BBS5 BBSome complex member BBS5, Homo sapiens

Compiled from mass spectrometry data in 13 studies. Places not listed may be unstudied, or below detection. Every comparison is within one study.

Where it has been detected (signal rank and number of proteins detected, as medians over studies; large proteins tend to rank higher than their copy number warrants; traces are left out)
sperm; #2500 of 6800 (2 studies, 2300 to 2700)
articular chondrocytes; #4600 of 7200 (1 study)
NCI-H660 cells; #5900 of 9500 (1 study)
LNCaP cells; #5900 of 8800 (1 study)

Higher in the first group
embryoid body differentiation vs undifferentiated stem cells — embryoid bodies differentiated from human H9 embryonic stem cells vs human H9 embryonic stem cells — 1.8x (n=3)
replicative senescent vs proliferative, both ATP-supplemented — NP-40-insoluble fraction of human IMR90 lung fibroblasts — quantified only in Senescent ATP (n=4)
8 uM Bortezomib (4 h) vs untreated, senescent cells — human IMR90 lung fibroblasts — 1.6x (n=4)
day 4 vs day 0 of neuronal differentiation — H9 human embryonic stem cells differentiating into induced neurons by NGN2 induction — 1.9x (n=2)
day 6 vs day 0 of neuronal differentiation — H9 human embryonic stem cells differentiating into induced neurons by NGN2 induction — 2.6x (n=2)
day 8 vs day 0 of neuronal differentiation — H9 human embryonic stem cells differentiating into induced neurons by NGN2 induction — 3.2x (n=2)
day 10 vs day 0 of neuronal differentiation — H9 human embryonic stem cells differentiating into induced neurons by NGN2 induction — 3.3x (n=2)
day 12 vs day 0 of neuronal differentiation — H9 human embryonic stem cells differentiating into induced neurons by NGN2 induction — 3x (n=2)
day 3 vs day 0 of neuronal induction, 2D culture — human ReNcell neural stem cells differentiated into neurons — 1.9x (n=2)
day 8 vs day 0 of neuronal induction, 2D culture — human ReNcell neural stem cells differentiated into neurons — 3.6x (n=2)
day 18 vs day 0 of neuronal induction, 2D culture — human ReNcell neural stem cells differentiated into neurons — 3.9x (n=2)
day 3 vs day 0 of neuronal induction, 3D culture — human ReNcell neural stem cells differentiated into neurons — 1.8x (n=2); this study has 2 more such comparisons
palbociclib 6 days vs 2 days — human RPE1 cells arrested in G1 with palbociclib — 1.4x (n=3)
differentiation for 10 days vs undifferentiated, wild type — human SH-SY5Y neuroblastoma cells — quantified only in WT differentiated 10 (n=3)

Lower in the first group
triple-negative breast tumor vs matched adjacent non-tumor tissue — surgically resected breast tissue from patients with triple-negative breast cancer — 4.7x (n=9)
alpha variant SARS-CoV-2 (7 days) vs not infected — human Calu-3 lung adenocarcinoma cells — 1.3x (n=3)
STIL vs FOXJ1-negative epithelium — laser-microdissected epithelial cells from human fallopian tube lesions and high-grade serous carcinoma — 1.7x (n=8)

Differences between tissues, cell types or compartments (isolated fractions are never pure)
FOXJ1-positive vs FOXJ1-negative epithelium — laser-microdissected epithelial cells from human fallopian tube lesions and high-grade serous carcinoma — 2.6x higher (n=25)